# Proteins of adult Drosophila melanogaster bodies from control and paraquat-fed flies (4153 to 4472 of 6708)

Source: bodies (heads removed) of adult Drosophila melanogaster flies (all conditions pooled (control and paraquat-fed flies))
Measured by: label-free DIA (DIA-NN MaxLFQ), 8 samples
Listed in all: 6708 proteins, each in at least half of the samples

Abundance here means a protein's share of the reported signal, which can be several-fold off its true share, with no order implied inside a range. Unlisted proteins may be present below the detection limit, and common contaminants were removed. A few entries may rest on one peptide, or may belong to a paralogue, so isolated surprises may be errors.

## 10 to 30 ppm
Eukaryotic translation initiation factor 4E transporter (4E-T); Acyl-CoA binding protein 1, isoform A (Acbp1); Acinus, isoform A (Acn); Acyl-coenzyme A oxidase (Acox57D-d); Adenosine deaminase (Adgf-B); Adenosine kinase (Adk3); Angiotensin-converting enzyme (Ance-5); LD40944p (anon-WO0140519.201); RH33377p (anon-WO0172774.52); Antdh (antdh); Aps, isoform A (Aps); Arginine methyltransferase 8 (Art8); ArfGAP with SH3 domain, ANK repeat and PH domain-containing protein (Asap); Autophagy-related 16, isoform F (Atg16); Barrier-to-autointegration factor (baf); AT11334p (BcDNA:AT11334); GEO12560p1 (BcDNA:RE57454); BCL7-like (BCL7-like); Protein Bride of doubletime (Bdbt); Uncharacterized protein, isoform C (BEST:GM10035); GH07914p (BG:DS00941.11); Bloated tubules, isoform B (blot); ATP-dependent helicase brm (brm); BIR repeat containing ubiquitin-conjugating enzyme, isoform B (Bruce).
AT11120p (bs19e04.y1); Cilia- and flagella-associated protein 20 (Bug22); Bub3 interacting GLEBS and zinc finger domain protein, isoform F (BuGZ); Regulator of MON1-CCZ1 complex (Bulli); Chitin deacetylase-like 5, isoform B (Cda5); Tr-type G domain-containing protein (CG10162); palmitoyl-protein hydrolase (CG11935); Histone PARylation factor 1-like (CG1218); LD33178p (CG12258); Uncharacterized protein, isoform C (CG12432); IP07646p (CG12441); Uncharacterized protein, isoform C (CG1295); GEO10822p1 (CG13212); Cuticle protein 16.5-like (CG13504); Putative inositol monophosphatase 3 (CG15743); protein-tyrosine-phosphatase (CG18479); UPF0598 protein CG30010 (CG30010); GEO02130p1 (CG30182); Voltage-dependent anion-selective channel (CG31722); LD45607p (CG31879); Uncharacterized protein, isoform G (CG34239); TBC1 domain family member 30 (CG3996); Ribosome biogenesis protein BOP1 homolog (CG5033); Transmembrane protein 104 homolog (CG5262).
Protein HGH1 homolog (CG6073); FI03320p (CG6529); Threonylcarbamoyladenosine tRNA methylthiotransferase (CG6550); Ribosomal RNA-processing protein 8 (CG7137); Protein Cep78 homolog (CG7886); Chloride channel protein 2 (ClC-a); Nuclear envelope phosphatase-regulatory subunit 1 homolog (Cnep1r2); Canoe, isoform E (cno); Conserved oligomeric Golgi complex subunit 1 (Cog1); Cyclic AMP response element-binding protein B (CrebB); 39S ribosomal protein L59, mitochondrial (CRIF); Protein croquemort (crq); Uncharacterized protein, isoform A (CT28709); Probable cytochrome P450 311a1 (Cyp311a1); Probable cytochrome P450 317a1 (Cyp317a1); Probable cytochrome P450 6a14 (Cyp6a14); Cytochrome P450 6a9 (Cyp6a9); Probable cytochrome P450 6t1 (Cyp6t1); Probable cytochrome P450 6v1 (Cyp6v1); Cytochrome P450 9b1 (Cyp9b1); Dynactin 5, p25 subunit (DCTN5-p25); CTD nuclear envelope phosphatase 1 homolog (Dd); AT03047p (Decay); Acyltransferase (Dgat2).
Dynein intermediate chain at 61B, isoform A (Dic61B); MIP24917p (DmelCpr66Ca); SD03870p (Dmel\CG10376); tRNA-dihydrouridine(47) synthase (Dmel\CG10463); LD46221p (Dmel\CG10916); GH12965p (Dmel\CG11127); RH22417p (Dmel\CG11158); Uncharacterized protein (Dmel\CG11249); SD03973p (Dmel\CG11807); Complex I-9kD (Dmel\CG11815); P4Hc domain-containing protein (Dmel\CG11828); RE18811p (Dmel\CG12177); Aldo_ket_red domain-containing protein (Dmel\CG12224); non-specific serine/threonine protein kinase (Dmel\CG1227); ATP:glycerol 3-phosphotransferase 5 (Dmel\CG1271); IP05433p (Dmel\CG12848); Thioredoxin-1 (Dmel\CG13473); IP11858p (Dmel\CG13659); AT09144p (Dmel\CG13843); FI08001p (Dmel\CG13870); MIP13858p (Dmel\CG15034); NDK domain-containing protein (Dmel\CG15547); Purple acid phosphatase (Dmel\CG1637); N-acyl-aliphatic-L-amino acid amidohydrolase (Dmel\CG17110).
Histidine protein methyltransferase 1 homolog (Dmel\CG17219); Peptidyl-prolyl cis-trans isomerase (Dmel\CG17266); MFS domain-containing protein (Dmel\CG17751); RE60063p (Dmel\CG17883); Uncharacterized protein, isoform A (Dmel\CG18327); RE57978p (Dmel\CG18528); LP02352p (Dmel\CG18596); Uncharacterized protein, isoform A (Dmel\CG18858); LD39455p (Dmel\CG1951); FI06480p (Dmel\CG1999); Putative inorganic phosphate cotransporter (Dmel\CG2003); HEAT repeat-containing protein 5A (Dmel\CG2747); Sugar phosphate phosphatase (Dmel\CG2921); FI08015p (Dmel\CG30278); Uncharacterized protein, isoform B (Dmel\CG31102); FI17609p1 (Dmel\CG31205); IP10876p (Dmel\CG31370); Pyridoxal 5'-phosphate synthase (Dmel\CG31473); Uncharacterized protein, isoform H (Dmel\CG31689); RE15216p (Dmel\CG33217); GH14578p (Dmel\CG3323); GEO13330p1 (Dmel\CG33995); Carboxylic ester hydrolase (Dmel\CG3841); LD24968p (Dmel\CG3847).
GH15104p1 (Dmel\CG42307); Uncharacterized protein, isoform E (Dmel\CG42326); Seminal fluid protein (Dmel\CG42471); IP21853p (Dmel\CG4462); LD36772p (Dmel\CG4612); LD27920p (Dmel\CG4806); FI08017p (Dmel\CG5111); CG5276 protein (Dmel\CG5276); Ras modification protein ERF4 (Dmel\CG5447); BRCA1-associated protein (Dmel\CG5555); Mannosyl-glycoprotein endo-beta-N-acetylglucosaminidase (Dmel\CG5613); GH25257p (Dmel\CG6470); Endoplasmic reticulum-Golgi intermediate compartment protein 3 (Dmel\CG7011); RE40914p (Dmel\CG7071); AT30011p (Dmel\CG7164); GTPase Era, mitochondrial (Dmel\CG7488); Uncharacterized protein, isoform B (Dmel\CG7884); SD08549p (Dmel\CG7943); SD10469p (Dmel\CG8468); IP12678p (Dmel\CG8837); Uncharacterized protein, isoform A (Dmel\CG9497); AT16669p (Dmel\CG9570); RE45066p (Dmel\CG9896); Dynein axonemal assembly factor 3 homolog (Dnaaf3).
DNA ligase (DNAlig3); FACT complex subunit spt16 (dre4); RE25285p (DS01368.1); Dystrobrevin, isoform F (Dyb); Engulfment ABC transporter in the ovary, isoform B (Eato); MIP13633p (EG:34F3.10); EG:65F1.1 protein (EG:65F1.1); eIF-4F 25 kDa subunit (eIF4E4); RNA helicase (EP(2)2054); Exocyst complex component 7 (Exo70); Protein flightless-1 (fliI); TBC1 domain family member 13 (GAPsec); Glutamyl-tRNA(Gln) amidotransferase subunit A, mitochondrial (GatA); Protein phosphatase 1 regulatory subunit (Gbs-70E); Glutamyl-tRNA synthetase (GluRS-m); Golgi microtubule-associated protein, isoform D (Gmap); Replication factor C subunit 1 (Gnf1); Rho GTPase-activating protein Graf (Graf); Trafficking protein particle complex subunit 11 (gry); Putative glycogen synthase kinase-3 homolog (gskt); GIGYF family protein Gyf (Gyf); Histone acetyltransferase type B catalytic subunit (Hat1); Hermes, isoform A (hrm); AT04835p (Hsp60D).
GH21176p (Hyccin); Inhibitor-2, isoform B (I-2); Immune-induced peptides (IMPPP); Kinase (IP3K2); Jumonji, AT rich interactive domain protein 2 (Jarid2); GH08757p (jus); Lysine-specific demethylase 5 (Kdm5); AT19737p (klhl10); Kinesin-like protein Klp61F (Klp61F); RNA-binding protein pno1 (l(1)G0004); Inositol hexakisphosphate and diphosphoinositol-pentakisphosphate kinase (l(1)G0196); RNA helicase (l(2)37Cb); Ragulator complex protein LAMTOR2 homolog (Lamtor2); Alpha-mannosidase (LManIII); Vacuolar-sorting protein SNF8 (lsn); AT20942p (lut); Nuclear receptor-binding protein homolog (Madm); Protein mahjong (mahj); Myoblast city, isoform B (mbc); Nuclear pore complex protein Nup88 (mbo); Malic enzyme like-2, isoform A (Menl-2); tRNA (guanine-N(7)-)-methyltransferase (Mettl1); Integrin alpha-PS1 (mew); 2,3-bisphosphoglycerate 3-phosphatase (Mipp2).
UDP-N-acetylglucosamine diphosphorylase (mmy); GH09530p (Mnr); Myopic (mop); Male sterile (2) 34Fe (ms(2)34Fe); Probable G-protein coupled receptor Mth-like 8 (mthl8); Mevalonate kinase (Mvk); Myosin 10A, isoform D (Myo10A); Alpha-N-acetylglucosaminidase (Naglu); LD38576p (neat); GH26575p (Nepl12); FI02050p (ninaD); Ribosomal RNA processing protein 1 homolog (Nnp-1); CCR4-NOT transcription complex subunit 3, isoform A (Not3); Neurotactin (Nrt); Nucleolar GTP-binding protein 2 (Ns2); NtR, isoform A (NtR); Nufip (Nufip); Nuclear pore complex protein Nup50 (Nup50); Solute carrier organic anion transporter family member (Oatp58Db); Opossum, isoform A (opm); Organic cation transporter-like protein (Orct2); LD24308p (orion); Occludin-Related Y (ORY); Trithorax group protein osa (osa).
Tyrosine-protein kinase-like otk (otk); RH17958p (p8); Serine/threonine-protein kinase Pak (Pak); Patj homolog (Patj); EG:80H7.2 protein (pck); Proliferating cell nuclear antigen (PCNA); Dual specificity calcium/calmodulin-dependent 3',5'-cyclic nucleotide phosphodiesterase 1 (Pde1c); GH27120p (Pef); Pez, isoform A (Pez); Peptidoglycan-recognition protein SA (PGRP-SA); Putative GPI-anchor transamidase (PIG-K); Phosphatidylinositol glycan anchor biosynthesis class S (PIG-S); LD37974p (PIG-U); Zinc finger protein pita (pita); cAMP-dependent protein kinase catalytic subunit 3 (Pka-C3); cGMP-dependent protein kinase, isozyme 1 (Pkg21D); POC1 centriolar protein homolog (Poc1); DNA-directed RNA polymerases I, II, and III subunit RPABC5 (Polr2L); Poly(A)-specific ribonuclease (Pop2); Serine/threonine-protein phosphatase 4 regulatory subunit 2 (PPP4R2r); PRP6 homolog (Prp6); Rab3 GTPase-activating protein catalytic subunit (Rab3GAP1); GTP-binding nuclear protein Ran-like (Ran-like); LD26789p (Ranbp21).
CCR4-NOT transcription complex subunit 9 (Rcd-1); Rab proteins geranylgeranyltransferase component A (Rep); Replication factor C subunit 3 (RfC3); Replication factor C subunit 2 (RfC4); Rho GTPase activating protein at 1A, isoform E (RhoGAP1A); Rho GTPase-activating protein 190 (RhoGAPp190); Guanine nucleotide exchange factor subunit Rich (Rich); Ribonuclease Z, mitochondrial (RNaseZ); DNA-directed RNA polymerase I subunit RPA1 (RpI1); IP16805p (RpL7-like); Small ribosomal subunit protein eS10A (RpS10a); AT06668p (Rpt4R); Regulatory particle triple-A ATPase 6-related (Rpt6R); Recombination repair protein 1 (Rrp1); Probable RNA 3'-terminal phosphate cyclase-like protein (Rtc1); RNA polymerase-associated protein Rtf1 (Rtf1); Breast carcinoma-amplified sequence 3 homolog (rudhira); Non-specific serine/threonine protein kinase (S6kII); Scavenger receptor acting in neural tissue and majority of rhodopsin is absent, isoform A (santa-maria); SET domain binding factor, isoform A (Sbf); Secretory carrier-associated membrane protein (Scamp); Wiskott-Aldrich syndrome protein family member (SCAR); Exocyst complex component 6 (Sec15); IP18173p (Sec20).
Exocyst complex component 1 (Sec3); Exocyst complex component 3 (Sec6); LD29171p (Sec71); Semaphorin-2A (Sema2a); Solute carrier family 25 protein Shawn (Shawn); Protein Skeletor, isoforms D/E (Skel); LP07472p (SKI3); Protein slender lobes (sle); Serine--tRNA synthetase-like protein Slimp (Slimp); Ubiquinol-cytochrome c reductase complex assembly factor 5 (sloth1); Protein-lysine N-methyltransferase SMYD4 (Smyd4-4); Spermathreecae, isoform F (sp3); Survival of motor neuron-related-splicing factor 30 (Spf30); Sphinx2, isoform B (sphinx2); Spinophilin, isoform J (Spn); MIP05602p (Spn31A); Selenide, water dikinase 2 (Sps2); Transcription elongation factor SPT6 (Spt6); Tyrosine-protein kinase Src64B (Src64B); Signal transducer and transcription activator (Stat92E); Stolid, isoform H (stol); Protein suppressor of forked (su(f)); Syntaxin-5 (Syx5); Protein tamozhennic (tamo).
Pleiotropic regulator 1 (Tango4); IP13216p (tank); Tapas, isoform B (tapas); TBC1 domain family member 15 (Tbc1d15-17); Non-specific serine/threonine protein kinase (Tcs5); L-threonine 3-dehydrogenase, mitochondrial (Tdh); Tudor domain-containing protein 3 (Tdrd3); Transcription initiation factor IIA subunit 1 (TfIIA-L); Transcription initiation factor IIA subunit 2 (TfIIA-S); Transcription elongation factor S-II (TfIIS); LD24073p (Tmx3); Protein-tyrosine sulfotransferase (Tpst); Trio, isoform A (trio); Tetraspanin (Tsp74F); Tubulin glycylase 3B (TTLL3B); Twenty-four, isoform B (tyf); Probable U2 small nuclear ribonucleoprotein A' (U2A); LD17611p (U3-55K); HECT-type E3 ubiquitin transferase (Ube3a); E3 ubiquitin-protein ligase Ubr3 (Ubr3); RE52038p (Ugt37B1); Ubiquitin carboxyl-terminal hydrolase 47 (Usp47); Vermiform, isoform I (verm); V-type proton ATPase subunit a (Vha100-3).
GTPase-GDP dissociation stimulator vimar (vimar); Vacuolar protein sorting-associated protein 16B (Vps16B); Vacuolar protein sorting-associated protein 45 (Vps45); GH03227p (vrs); LD24014p (Wdr33); Serine/threonine-protein kinase Wnk (Wnk); Trypsin zeta (zetaTry); Zye (zye).